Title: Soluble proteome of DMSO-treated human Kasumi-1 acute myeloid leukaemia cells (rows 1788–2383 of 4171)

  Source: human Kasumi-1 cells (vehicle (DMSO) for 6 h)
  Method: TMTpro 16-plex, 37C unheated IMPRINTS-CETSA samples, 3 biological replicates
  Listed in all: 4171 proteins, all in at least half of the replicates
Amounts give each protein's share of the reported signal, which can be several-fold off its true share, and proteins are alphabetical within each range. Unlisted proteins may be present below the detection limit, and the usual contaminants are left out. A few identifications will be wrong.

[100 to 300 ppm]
  AARSD1 Alanyl-tRNA editing protein Aarsd1
  ACSS1 Acetyl-coenzyme A synthetase 2-like, mitochondrial
  ADI1 Acireductone dioxygenase
  ADO 2-aminoethanethiol dioxygenase
  AK4 Adenylate kinase 4, mitochondrial
  ANKMY2 Ankyrin repeat and MYND domain-containing protein 2
  ANXA5 Annexin A5
  ARFGEF2 Brefeldin A-inhibited guanine nucleotide-exchange protein 2
  ARHGAP35 Rho GTPase-activating protein 35
  ASDURF ASNSD1 upstream open reading frame protein
  ATF7IP Activating transcription factor 7-interacting protein 1
  ATOX1 Copper transport protein ATOX1
  BAX Apoptosis regulator BAX
  C1orf52 UPF0690 protein C1orf52
  CAB39 Calcium-binding protein 39
  CDC16 Cell division cycle protein 16 homolog
  CNOT10 CCR4-NOT transcription complex subunit 10
  COPE Coatomer subunit epsilon
  CPOX Oxygen-dependent coproporphyrinogen-III oxidase, mitochondrial
  CRLF3 Cytokine receptor-like factor 3
  CSTF1 Cleavage stimulation factor subunit 1
  CTSA Lysosomal protective protein
  CTSC Dipeptidyl peptidase 1
  DAZAP1 DAZ-associated protein 1
  DCAF1 DDB1- and CUL4-associated factor 1
  DCAF7 DDB1- and CUL4-associated factor 7
  DCTN3 Dynactin subunit 3
  DCUN1D1 DCN1-like protein 1
  DHX16 Pre-mRNA-splicing factor ATP-dependent RNA helicase DHX16
  DHX29 ATP-dependent RNA helicase DHX29
  ECM1 Extracellular matrix protein 1
  EIF4ENIF1 Eukaryotic translation initiation factor 4E transporter
  EIPR1 EARP and GARP complex-interacting protein 1
  ELP1 Elongator complex protein 1
  ENDOG Endonuclease G, mitochondrial
  EP300 Histone acetyltransferase p300
  EPDR1 Mammalian ependymin-related protein 1
  ESYT1 Extended synaptotagmin-1
  EXOSC7 Exosome complex component RRP42
  EXOSC8 Exosome complex component RRP43
  FBN2 Fibrillin-2
  FECH Ferrochelatase, mitochondrial
  FKBP2 Peptidyl-prolyl cis-trans isomerase FKBP2
  GABPA GA-binding protein alpha chain
  GALK2 N-acetylgalactosamine kinase
  GMIP GEM-interacting protein
  GMPPB Mannose-1-phosphate guanylyltransferase catalytic subunit beta
  GPATCH4 G patch domain-containing protein 4
  GRSF1 G-rich sequence factor 1
  GSDMD Gasdermin-D
  GTF2B Transcription initiation factor IIB
  GTPBP1 GTP-binding protein 1
  GTSF1 Gametocyte-specific factor 1
  HNRNPH3 Heterogeneous nuclear ribonucleoprotein H3
  IMPA2 Inositol monophosphatase 2
  ITCH E3 ubiquitin-protein ligase Itchy homolog
  LIN7C Protein lin-7 homolog C
  LMAN1 Protein ERGIC-53
  LSM3 U6 snRNA-associated Sm-like protein LSm3
  LXN Latexin
  MANBA Beta-mannosidase
  MATK Megakaryocyte-associated tyrosine-protein kinase
  MPST 3-mercaptopyruvate sulfurtransferase
  MRRF Ribosome-recycling factor, mitochondrial
  MRTO4 mRNA turnover protein 4 homolog
  MSRA Mitochondrial peptide methionine sulfoxide reductase
  MVD Diphosphomevalonate decarboxylase
  MYG1 MYG1 exonuclease
  NCK1 SH2/SH3 adapter protein NCK1
  NIFK MKI67 FHA domain-interacting nucleolar phosphoprotein
  NRBP1 Nuclear receptor-binding protein
  NUCB1 Nucleobindin-1
  NUDT9 ADP-ribose pyrophosphatase, mitochondrial
  NUF2 Kinetochore protein Nuf2
  OTUD6B Deubiquitinase OTUD6B
  PIK3R4 Phosphoinositide 3-kinase regulatory subunit 4
  PIN4 Peptidyl-prolyl cis-trans isomerase NIMA-interacting 4
  PLD4 5'-3' exonuclease PLD4
  PLIN2 Perilipin-2
  PPP6R1 Serine/threonine-protein phosphatase 6 regulatory subunit 1
  PRKAA1 5'-AMP-activated protein kinase catalytic subunit alpha-1
  PRPS1 Ribose-phosphate pyrophosphokinase 1
  PWP1 Periodic tryptophan protein 1 homolog
  QPRT Nicotinate-nucleotide pyrophosphorylase [carboxylating]
  QTRT1 Queuine tRNA-ribosyltransferase catalytic subunit 1
  RGS10 Regulator of G-protein signaling 10
  RPL14 Large ribosomal subunit protein eL14
  SELENOH Selenoprotein H
  SH3PXD2B SH3 and PX domain-containing protein 2B
  SIL1 Nucleotide exchange factor SIL1
  SLC4A1AP Kanadaptin
  SMAP Small acidic protein
  SMARCAD1 SWI/SNF-related matrix-associated actin-dependent regulator of chromatin subfamily A containing DEAD/H box 1
  SNRPG Small nuclear ribonucleoprotein G
  SRI Sorcin
  SUGP2 SURP and G-patch domain-containing protein 2
  TLK2 Serine/threonine-protein kinase tousled-like 2
  TP53 Cellular tumor antigen p53
  TRAF2 TNF receptor-associated factor 2
  TRMT112 Multifunctional methyltransferase subunit TRM112-like protein
  UBA7 Ubiquitin-like modifier-activating enzyme 7
  UFL1 E3 UFM1-protein ligase 1
  UPF3B Regulator of nonsense transcripts 3B
  USP39 Ubiquitin carboxyl-terminal hydrolase 39
  VAV3 Guanine nucleotide exchange factor VAV3
  VPS33A Vacuolar protein sorting-associated protein 33A
  WBP2 WW domain-binding protein 2
  WRNIP1 ATPase WRNIP1
  ZC3H8 Zinc finger CCCH domain-containing protein 8
  ZW10 Centromere/kinetochore protein zw10 homolog

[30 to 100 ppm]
  ABI2 Abl interactor 2
  ACAA1 3-ketoacyl-CoA thiolase, peroxisomal
  ACSF3 Malonate--CoA ligase ACSF3, mitochondrial
  ADD3 Gamma-adducin
  ADNP Activity-dependent neuroprotector homeobox protein
  AFDN Afadin
  AIDA Axin interactor, dorsalization-associated protein
  AIF1L Allograft inflammatory factor 1-like
  AK6 Adenylate kinase isoenzyme 6
  AKAP1 A-kinase anchor protein 1, mitochondrial
  ALDH1B1 Aldehyde dehydrogenase X, mitochondrial
  ANAPC2 Anaphase-promoting complex subunit 2
  ANKFY1 Rabankyrin-5
  ANKRD17 Ankyrin repeat domain-containing protein 17
  ANKRD28 Serine/threonine-protein phosphatase 6 regulatory ankyrin repeat subunit A
  ANKS1A Ankyrin repeat and SAM domain-containing protein 1A
  AP1S1 AP-1 complex subunit sigma-1A
  APP Amyloid-beta precursor protein
  ARAF Serine/threonine-protein kinase A-Raf
  ARFGAP3 ADP-ribosylation factor GTPase-activating protein 3
  ARFIP1 Arfaptin-1
  ARGLU1 Arginine and glutamate-rich protein 1
  ARHGEF18 Rho guanine nucleotide exchange factor 18
  ARID1B AT-rich interactive domain-containing protein 1B
  ARIH1 E3 ubiquitin-protein ligase ARIH1
  ARIH2 E3 ubiquitin-protein ligase ARIH2
  ARL8A ADP-ribosylation factor-like protein 8A
  ARMC8 Armadillo repeat-containing protein 8
  ARRDC1 Arrestin domain-containing protein 1
  ASAH1 Acid ceramidase
  ASNS Asparagine synthetase [glutamine-hydrolyzing]
  ASPH Aspartyl/asparaginyl beta-hydroxylase
  ASPSCR1 Tether containing UBX domain for GLUT4
  ATAD2 ATPase family AAA domain-containing protein 2
  ATG5 Autophagy protein 5
  ATP6V1H V-type proton ATPase subunit H
  AVL9 Late secretory pathway protein AVL9 homolog
  BABAM2 BRISC and BRCA1-A complex member 2
  BAG3 BAG family molecular chaperone regulator 3
  BCKDHB 2-oxoisovalerate dehydrogenase subunit beta, mitochondrial
  BCL2L13 Bcl-2-like protein 13
  BECN1 Beclin-1
  BID BH3-interacting domain death agonist
  BLM RecQ-like DNA helicase BLM
  BLVRB Flavin reductase (NADPH)
  BMS1 Ribosome biogenesis protein BMS1 homolog
  BOP1 Ribosome biogenesis protein BOP1
  BPTF Nucleosome-remodeling factor subunit BPTF
  BRD8 Bromodomain-containing protein 8
  BRK1 Protein BRICK1
  BSG Basigin
  BYSL Bystin
  C2CD5 C2 domain-containing protein 5
  C7orf25 UPF0415 protein C7orf25
  C8orf82 UPF0598 protein C8orf82
  CASKIN2 Caskin-2
  CASP6 Caspase-6
  CBL E3 ubiquitin-protein ligase CBL
  CCDC117 Coiled-coil domain-containing protein 117
  CCDC12 Coiled-coil domain-containing protein 12
  CCDC88A Girdin
  CCM2 Cerebral cavernous malformations 2 protein
  CCNB1 G2/mitotic-specific cyclin-B1
  CCS Copper chaperone for superoxide dismutase
  CDC23 Cell division cycle protein 23 homolog
  CDK13 Cyclin-dependent kinase 13
  CDK7 Cyclin-dependent kinase 7
  CDKN2A Cyclin-dependent kinase inhibitor 2A
  CDKN2AIPNL CDKN2AIP N-terminal-like protein
  CENPF Centromere protein F
  CEP290 Centrosomal protein of 290 kDa
  CFAP20 Cilia- and flagella-associated protein 20
  CFAP298 Cilia- and flagella-associated protein 298
  CFDP1 Craniofacial development protein 1
  CGGBP1 CGG triplet repeat-binding protein 1
  CHAF1B Chromatin assembly factor 1 subunit B
  CHAMP1 Chromosome alignment-maintaining phosphoprotein 1
  CHMP1B Charged multivesicular body protein 1b
  CHMP5 Charged multivesicular body protein 5
  CHURC1-FNTB CHURC1-FNTB readthrough
  CIAO1 Probable cytosolic iron-sulfur protein assembly protein CIAO1
  CIZ1 Cip1-interacting zinc finger protein
  CLPB Mitochondrial disaggregase
  CLPP ATP-dependent Clp protease proteolytic subunit, mitochondrial
  CMTR1 Cap-specific mRNA (nucleoside-2'-O-)-methyltransferase 1
  CNK3/IPCEF1 CNK3/IPCEF1 fusion protein
  CNTRL Centriolin
  COA6 Cytochrome c oxidase assembly factor 6 homolog
  COA7 Cytochrome c oxidase assembly factor 7
  COASY Bifunctional coenzyme A synthase
  COMMD9 COMM domain-containing protein 9
  COPG2 Coatomer subunit gamma-2
  COPS2 COP9 signalosome complex subunit 2
  COPS7A COP9 signalosome complex subunit 7a
  COPS7B COP9 signalosome complex subunit 7b
  COPS8 COP9 signalosome complex subunit 8
  COPZ1 Coatomer subunit zeta-1
  COQ8A Atypical kinase COQ8A, mitochondrial
  COX17 Cytochrome c oxidase copper chaperone
  COX5B Cytochrome c oxidase subunit 5B, mitochondrial
  COX6B1 Cytochrome c oxidase subunit 6B1
  CPPED1 Serine/threonine-protein phosphatase CPPED1
  CRAT Carnitine O-acetyltransferase
  CREB1 Cyclic AMP-responsive element-binding protein 1
  CRTAP Cartilage-associated protein
  CRYZL1 Quinone oxidoreductase-like protein 1
  CTPS2 CTP synthase 2
  CTSG Cathepsin G
  CYTH3 Cytohesin-3
  DBR1 Lariat debranching enzyme
  DCTD Deoxycytidylate deaminase
  DCTN4 Dynactin subunit 4
  DDX39A ATP-dependent RNA helicase DDX39A
  DDX41 Probable ATP-dependent RNA helicase DDX41
  DDX50 ATP-dependent RNA helicase DDX50
  DENND10 DENN domain-containing protein 10
  DENND3 DENN domain-containing protein 3
  DERA Deoxyribose-phosphate aldolase
  DGLUCY D-glutamate cyclase, mitochondrial
  DLGAP5 Disks large-associated protein 5
  DMAP1 DNA methyltransferase 1-associated protein 1
  DNAAF10 Dynein axonemal assembly factor 10
  DNTTIP2 Deoxynucleotidyltransferase terminal-interacting protein 2
  DOCK10 Dedicator of cytokinesis protein 10
  DOCK7 Dedicator of cytokinesis protein 7
  DPCD Protein DPCD
  DPF2 Zinc finger protein ubi-d4
  DPP9 Dipeptidyl peptidase 9
  DR1 Protein Dr1
  DTD1 D-aminoacyl-tRNA deacylase 1
  DUSP23 Dual specificity protein phosphatase 23
  DYNC1LI2 Cytoplasmic dynein 1 light intermediate chain 2
  DYNLL2 Dynein light chain 2, cytoplasmic
  ECI1 Enoyl-CoA delta isomerase 1, mitochondrial
  EFL1 Elongation factor-like GTPase 1
  EHBP1 EH domain-binding protein 1
  EHMT1 Histone-lysine N-methyltransferase EHMT1
  EIF1 Eukaryotic translation initiation factor 1
  EIF2AK2 Interferon-induced, double-stranded RNA-activated protein kinase
  ELOA Elongin-A
  ELP2 Elongator complex protein 2
  EMG1 Ribosomal RNA small subunit methyltransferase NEP1
  EML3 Echinoderm microtubule-associated protein-like 3
  ENY2 Transcription and mRNA export factor ENY2
  EP400 E1A-binding protein p400
  ERCC2 General transcription and DNA repair factor IIH helicase subunit XPD
  ESYT2 Extended synaptotagmin-2
  EVL Ena/VASP-like protein
  EXOC2 Exocyst complex component 2
  EXOC6 Exocyst complex component 6
  FAHD2A Oxaloacetate tautomerase FAHD2A, mitochondrial
  FAM114A2 Protein FAM114A2
  FAM120A Constitutive coactivator of PPAR-gamma-like protein 1
  FHL1 Four and a half LIM domains protein 1
  FHL3 Four and a half LIM domains protein 3
  FIP1L1 Pre-mRNA 3'-end-processing factor FIP1
  FLI1 Friend leukemia integration 1 transcription factor
  FLYWCH2 FLYWCH family member 2
  FN3KRP Ketosamine-3-kinase
  FNBP1 Formin-binding protein 1
  FOXK1 Forkhead box protein K1
  FOXK2 Forkhead box protein K2
  FOXRED1 FAD-dependent oxidoreductase domain-containing protein 1
  FRA10AC1 Protein FRA10AC1
  FTO Alpha-ketoglutarate-dependent dioxygenase FTO
  GAMT Guanidinoacetate N-methyltransferase
  GATB Glutamyl-tRNA(Gln) amidotransferase subunit B, mitochondrial
  GCLM Glutamate--cysteine ligase regulatory subunit
  GCSH Glycine cleavage system H protein, mitochondrial
  GEMIN4 Gem-associated protein 4
  GFI1 Zinc finger protein Gfi-1
  GFUS GDP-L-fucose synthase
  GGA1 ADP-ribosylation factor-binding protein GGA1
  GGH Gamma-glutamyl hydrolase
  GIT1 ARF GTPase-activating protein GIT1
  GLA Alpha-galactosidase A
  GLRX Glutaredoxin-1
  GNAI2 Guanine nucleotide-binding protein G(i) subunit alpha-2
  GNB4 Guanine nucleotide-binding protein subunit beta-4
  GNL1 Guanine nucleotide-binding protein-like 1
  GOLPH3 Golgi phosphoprotein 3
  GOPC Golgi-associated PDZ and coiled-coil motif-containing protein
  GPKOW G-patch domain and KOW motifs-containing protein
  GRN Progranulin
  GTF2E1 General transcription factor IIE subunit 1
  GTF2F2 General transcription factor IIF subunit 2
  GUK1 Guanylate kinase
  GYS1 Glycogen [starch] synthase, muscle
  H2AZ2 Histone H2A.V
  HACL1 2-hydroxyacyl-CoA lyase 1
  HDAC2 Histone deacetylase 2
  HDAC3 Histone deacetylase 3
  HDHD5 Haloacid dehalogenase-like hydrolase domain-containing 5
  HEBP1 Heme-binding protein 1
  HERC4 Probable E3 ubiquitin-protein ligase HERC4
  HINT2 Adenosine 5'-monophosphoramidase HINT2
  HMBS Porphobilinogen deaminase
  HMCES Abasic site processing protein HMCES
  HMGA1 High mobility group protein HMG-I/HMG-Y
  HMMR Hyaluronan mediated motility receptor
  HNRNPAB Heterogeneous nuclear ribonucleoprotein A/B
  HNRNPH2 Heterogeneous nuclear ribonucleoprotein H2
  HSDL2 Hydroxysteroid dehydrogenase-like protein 2
  HSF1 Heat shock factor protein 1
  HSP90AB4P Putative heat shock protein HSP 90-beta 4
  HSPBP1 Hsp70-binding protein 1
  IFI35 Interferon-induced 35 kDa protein
  IFIT3 Interferon-induced protein with tetratricopeptide repeats 3
  IGBP1 Immunoglobulin-binding protein 1
  IK Protein Red
  INPPL1 Phosphatidylinositol 3,4,5-trisphosphate 5-phosphatase 2
  INTS13 Integrator complex subunit 13
  IPO11 Importin-11
  IPO8 Importin-8
  IQGAP2 Ras GTPase-activating-like protein IQGAP2
  IRF2BP1 Interferon regulatory factor 2-binding protein 1
  IRGQ Immunity-related GTPase family Q protein
  ISCU Iron-sulfur cluster assembly enzyme ISCU
  JUP Junction plakoglobin
  KEAP1 Kelch-like ECH-associated protein 1
  KHDRBS3 KH domain-containing, RNA-binding, signal transduction-associated protein 3
  KIAA1143 Uncharacterized protein KIAA1143
  KIF20B Kinesin-like protein KIF20B
  KIF21A Kinesin-like protein KIF21A
  KIF4A Chromosome-associated kinesin KIF4A
  KLC4 Kinesin light chain 4
  KMT2C Histone-lysine N-methyltransferase 2C
  KMT2D Histone-lysine N-methyltransferase 2D
  KPNA1 Importin subunit alpha-5
  LAMP1 Lysosome-associated membrane glycoprotein 1
  LANCL1 Glutathione S-transferase LANCL1
  LANCL2 LanC-like protein 2
  LARP4B La-related protein 4B
  LARS2 Leucine--tRNA ligase, mitochondrial
  LEO1 RNA polymerase-associated protein LEO1
  LIMD1 LIM domain-containing protein 1
  LIMS1 LIM and senescent cell antigen-like-containing domain protein 1
  LNPK Endoplasmic reticulum junction formation protein lunapark
  LRWD1 Leucine-rich repeat and WD repeat-containing protein 1
  LYST Lysosomal-trafficking regulator
  MACROD1 ADP-ribose glycohydrolase MACROD1
  MAN2C1 Alpha-mannosidase 2C1
  MAP4K4 Mitogen-activated protein kinase kinase kinase kinase 4
  MARK2 Serine/threonine-protein kinase MARK2
  MARS2 Methionine--tRNA ligase, mitochondrial
  MED1 Mediator of RNA polymerase II transcription subunit 1
  MED12 Mediator of RNA polymerase II transcription subunit 12
  MED17 Mediator of RNA polymerase II transcription subunit 17
  MEF2C Myocyte-specific enhancer factor 2C
  MEMO1 Protein MEMO1
  METTL13 eEF1A lysine and N-terminal methyltransferase
  METTL3 N(6)-adenosine-methyltransferase catalytic subunit METTL3
  MIDEAS Mitotic deacetylase-associated SANT domain protein
  MMAB Corrinoid adenosyltransferase MMAB
  MON2 Protein MON2 homolog
  MORC2 ATPase MORC2
  MRPL21 Large ribosomal subunit protein bL21m
  MRPL3 Large ribosomal subunit protein uL3m
  MRPL37 Large ribosomal subunit protein mL37
  MRPS28 Small ribosomal subunit protein bS1m
  MRPS35 Small ribosomal subunit protein mS35
  MT1F Metallothionein-1F
  MTHFS 5-formyltetrahydrofolate cyclo-ligase
  MTIF2 Translation initiation factor IF-2, mitochondrial
  MTR Methionine synthase
  MYBBP1A Myb-binding protein 1A
  MYO1B Unconventional myosin-Ib
  NAA25 N-alpha-acetyltransferase 25, NatB auxiliary subunit
  NADK2 NAD kinase 2, mitochondrial
  NARS2 Asparaginyl-tRNA synthetase
  NDUFAF2 NADH dehydrogenase [ubiquinone] 1 alpha subcomplex assembly factor 2
  NECAP2 Adaptin ear-binding coat-associated protein 2
  NELFA Negative elongation factor A
  NELFCD Negative elongation factor C/D
  NELFE Negative elongation factor E
  NFS1 Cysteine desulfurase
  NGLY1 Peptide-N(4)-(N-acetyl-beta-glucosaminyl)asparagine amidase
  NHLRC2 NHL repeat-containing protein 2
  NIPSNAP1 Protein NipSnap homolog 1
  NKRF NF-kappa-B-repressing factor
  NMI N-myc-interactor
  NOC2L Nucleolar complex protein 2 homolog
  NOC3L Nucleolar complex protein 3 homolog
  NR3C1 Glucocorticoid receptor
  NSMAF Protein FAN
  NT5DC1 5'-nucleotidase domain-containing protein 1
  NUP188 Nucleoporin NUP188
  NUP58 Nucleoporin p58/p45
  NXF1 Nuclear RNA export factor 1
  NXT1 NTF2-related export protein 1
  OGFR Opioid growth factor receptor
  OPA1 Dynamin-like GTPase OPA1, mitochondrial
  ORC4 Origin recognition complex subunit 4
  OTUD4 OTU domain-containing protein 4
  OTULIN Ubiquitin thioesterase otulin
  OXR1 Oxidation resistance protein 1
  OXSM 3-oxoacyl-[acyl-carrier-protein] synthase, mitochondrial
  PARG Poly(ADP-ribose) glycohydrolase
  PARVG Gamma-parvin
  PATL1 Protein PAT1 homolog 1
  PBRM1 Protein polybromo-1
  PCLAF PCNA-associated factor
  PDHX Pyruvate dehydrogenase protein X component, mitochondrial
  PDIA5 Protein disulfide-isomerase A5
  PDK1 [Pyruvate dehydrogenase (acetyl-transferring)] kinase isozyme 1, mitochondrial
  PDLIM5 PDZ and LIM domain protein 5
  PDXP Chronophin
  PEA15 Astrocytic phosphoprotein PEA-15
  PGP Glycerol-3-phosphate phosphatase
  PHF5A PHD finger-like domain-containing protein 5A
  PIK3AP1 Phosphoinositide 3-kinase adapter protein 1
  PIN1 Peptidyl-prolyl cis-trans isomerase NIMA-interacting 1
  PITHD1 PITH domain-containing protein 1
  PLCB2 1-phosphatidylinositol 4,5-bisphosphate phosphodiesterase beta-2
  PLD3 5'-3' exonuclease PLD3
  PLEKHO2 Pleckstrin homology domain-containing family O member 2
  PLOD1 Procollagen-lysine,2-oxoglutarate 5-dioxygenase 1
  PLOD3 Multifunctional procollagen lysine hydroxylase and glycosyltransferase LH3
  POGLUT1 Protein O-glucosyltransferase 1
  POGLUT2 Protein O-glucosyltransferase 2
  POLD3 DNA polymerase delta subunit 3
  POLR1B DNA-directed RNA polymerase I subunit RPA2
  POLR2C DNA-directed RNA polymerase II subunit RPB3
  POLR2G DNA-directed RNA polymerase II subunit RPB7
  PPFIA1 Liprin-alpha-1
  PPIE Peptidyl-prolyl cis-trans isomerase E
  PPIL3 Peptidyl-prolyl cis-trans isomerase-like 3
  PPP1CB Serine/threonine-protein phosphatase PP1-beta catalytic subunit
  PPP1CC Serine/threonine-protein phosphatase PP1-gamma catalytic subunit
  PPP1R12C Protein phosphatase 1 regulatory subunit 12C
  PPP1R2 Protein phosphatase inhibitor 2
  PPP1R21 Protein phosphatase 1 regulatory subunit 21
  PPP2R5E Serine/threonine-protein phosphatase 2A 56 kDa regulatory subunit epsilon isoform
  PPP6R2 Serine/threonine-protein phosphatase 6 regulatory subunit 2
  PQBP1 Polyglutamine-binding protein 1
  PRIM1 DNA primase small subunit
  PRMT3 Protein arginine N-methyltransferase 3
  PRPSAP1 Phosphoribosyl pyrophosphate synthase-associated protein 1
  PSMB3 Proteasome subunit beta type-3
  PSMB8 Proteasome subunit beta type-8
  PTCD3 Small ribosomal subunit protein mS39
  PTEN Phosphatidylinositol 3,4,5-trisphosphate 3-phosphatase and dual-specificity protein phosphatase PTEN
  PTGR2 Prostaglandin reductase 2
  PTPN2 Tyrosine-protein phosphatase non-receptor type 2
  PUM1 Pumilio homolog 1
  QRSL1 Glutamyl-tRNA(Gln) amidotransferase subunit A, mitochondrial
  RAB21 Ras-related protein Rab-21
  RAB35 Ras-related protein Rab-35
  RAB4A Ras-related protein Rab-4A
  RAB8B Ras-related protein Rab-8B
  RABEP1 Rab GTPase-binding effector protein 1
  RABEPK Rab9 effector protein with kelch motifs
  RAC1 Ras-related C3 botulinum toxin substrate 1
  RAVER1 Ribonucleoprotein PTB-binding 1
  RBM15 RNA-binding protein 15
  RBM34 RNA-binding protein 34
  RBM5 RNA-binding protein 5
  REPS1 RalBP1-associated Eps domain-containing protein 1
  RFC2 Replication factor C subunit 2
  RFC3 Replication factor C subunit 3
  RHEB GTP-binding protein Rheb
  RIC8A Chaperone Ric-8A
  RIMOC1 RAB7A-interacting MON1-CCZ1 complex subunit 1
  RIOK1 Serine/threonine-protein kinase RIO1
  RIPK1 Receptor-interacting serine/threonine-protein kinase 1
  RMDN1 Regulator of microtubule dynamics protein 1
  RNF123 E3 ubiquitin-protein ligase RNF123
  RPA2 Replication protein A 32 kDa subunit
  RPL32 Large ribosomal subunit protein eL32
  RPL38 Large ribosomal subunit protein eL38
  RPL9 Large ribosomal subunit protein uL6
  RPS20 Small ribosomal subunit protein uS10
  RPS23 Small ribosomal subunit protein uS12
  RPS24 Small ribosomal subunit protein eS24
  RPS26 Small ribosomal subunit protein eS26
  RRP1 Ribosomal RNA processing protein 1 homolog A
  RRS1 Ribosome biogenesis regulatory protein homolog
  RTCA RNA 3'-terminal phosphate cyclase
  SAP18 Histone deacetylase complex subunit SAP18
  SARS2 Serine--tRNA ligase, mitochondrial
  SCAF4 SR-related and CTD-associated factor 4
  SCAF8 SR-related and CTD-associated factor 8
  SCLY Selenocysteine lyase
  SCYL2 SCY1-like protein 2
  SDAD1 Protein SDA1 homolog
  SDE2 Splicing regulator SDE2
  SEC22B Vesicle-trafficking protein SEC22b
  SEC23A Protein transport protein Sec23A
  SEC24B Protein transport protein Sec24B
  SEC24D Protein transport protein Sec24D
  SELENOF Selenoprotein F
  SF3B4 Splicing factor 3B subunit 4
  SH3BGRL3 SH3 domain-binding glutamic acid-rich-like protein 3
  SHANK3 SH3 and multiple ankyrin repeat domains protein 3
  SHOC2 Leucine-rich repeat protein SHOC-2
  SIRT1 NAD-dependent protein deacetylase sirtuin-1
  SIRT5 NAD-dependent protein deacylase sirtuin-5, mitochondrial
  SKIC2 Superkiller complex protein 2
  SLC1A5 Neutral amino acid transporter B(0)
  SLC3A2 Amino acid transporter heavy chain SLC3A2
  SLC7A5 Large neutral amino acids transporter small subunit 1
  SMARCA2 SWI/SNF-related matrix-associated actin-dependent regulator of chromatin subfamily A member 2
  SMARCB1 SWI/SNF-related matrix-associated actin-dependent regulator of chromatin subfamily B member 1
  SMPDL3B Acid sphingomyelinase-like phosphodiesterase 3b
  SNAP23 Synaptosomal-associated protein 23
  SNAPIN SNARE-associated protein Snapin
  SNCA Alpha-synuclein
  SNF8 Vacuolar-sorting protein SNF8
  SNRPD1 Small nuclear ribonucleoprotein Sm D1
  SNX12 Sorting nexin-12
  SOS1 Son of sevenless homolog 1
  SP1 Transcription factor Sp1
  SPAG7 Sperm-associated antigen 7
  SPART Spartin
  SPEN Msx2-interacting protein
  SPRYD4 SPRY domain-containing protein 4
  SRGAP2 SLIT-ROBO Rho GTPase-activating protein 2
  SRPK1 SRSF protein kinase 1
  SRPK2 SRSF protein kinase 2
  SSNA1 Microtubule nucleation factor SSNA1
  STK24 Serine/threonine-protein kinase 24
  SUCLG1 Succinate--CoA ligase [ADP/GDP-forming] subunit alpha, mitochondrial
  SUGP1 SURP and G-patch domain-containing protein 1
  SUZ12 Polycomb protein SUZ12
  TAB1 TGF-beta-activated kinase 1 and MAP3K7-binding protein 1
  TAF15 TATA-binding protein-associated factor 2N
  TASOR Protein TASOR
  TBC1D13 TBC1 domain family member 13
  TCF12 Transcription factor 12
  TDP1 Tyrosyl-DNA phosphodiesterase 1
  TDP2 Tyrosyl-DNA phosphodiesterase 2
  TELO2 Telomere length regulation protein TEL2 homolog
  TGS1 Trimethylguanosine synthase
  THNSL1 Threonine synthase-like 1
  THOC1 THO complex subunit 1
  THOC6 THO complex subunit 6
  TIMM8B Mitochondrial import inner membrane translocase subunit Tim8 B
  TJAP1 Tight junction-associated protein 1
  TOP2A DNA topoisomerase 2-alpha
  TOR1AIP1 Torsin-1A-interacting protein 1
  TPMT Thiopurine S-methyltransferase
  TPX2 Targeting protein for Xklp2
  TRAPPC5 Trafficking protein particle complex subunit 5
  TRIM24 Transcription intermediary factor 1-alpha
  TRIM65 E3 ubiquitin-protein ligase TRIM65
  TRIP13 Pachytene checkpoint protein 2 homolog
  TRRAP Transformation/transcription domain-associated protein
  TSG101 Tumor susceptibility gene 101 protein
  TST Thiosulfate sulfurtransferase
  TTK Dual specificity protein kinase TTK
  TUBA4A Tubulin alpha-4A chain
  TUBG1 Tubulin gamma-1 chain
  TUBGCP3 Gamma-tubulin complex component 3
  TWF1 Twinfilin-1
  TXN2 Thioredoxin, mitochondrial
  TYMS Thymidylate synthase
  UBE2E1 Ubiquitin-conjugating enzyme E2 E1
  UBE2Q1 Ubiquitin-conjugating enzyme E2 Q1
  UBE2T Ubiquitin-conjugating enzyme E2 T
  UBE3C Ubiquitin-protein ligase E3C
  UBQLN1 Ubiquilin-1
  UBXN1 UBX domain-containing protein 1
  UFM1 Ubiquitin-fold modifier 1
  USP11 Ubiquitin carboxyl-terminal hydrolase 11
  USP48 Ubiquitin carboxyl-terminal hydrolase 48
  VAC14 Protein VAC14 homolog
  VPS18 Vacuolar protein sorting-associated protein 18 homolog
  WASH2P WAS protein family homolog 2
  WASHC4 WASH complex subunit 4
  WDR18 WD repeat-containing protein 18
  WDR26 WD repeat-containing protein 26
  WDR82 WD repeat-containing protein 82
  XAB2 Pre-mRNA-splicing factor SYF1
  XRN1 5'-3' exoribonuclease 1
  YBX3 Y-box-binding protein 3
  ZC3H13 Zinc finger CCCH domain-containing protein 13
  ZC3HC1 Zinc finger C3HC-type protein 1
  ZFAND6 AN1-type zinc finger protein 6
  ZMAT2 Zinc finger matrin-type protein 2
  ZMIZ1 Zinc finger MIZ domain-containing protein 1
  ZMYM4 Zinc finger MYM-type protein 4
  ZMYND8 MYND-type zinc finger-containing chromatin reader ZMYND8
  ZNF207 BUB3-interacting and GLEBS motif-containing protein ZNF207
  ZNF609 Zinc finger protein 609
  ZNRD2 Protein ZNRD2
  ZWINT Outer kinetochore KNL1 complex subunit ZWINT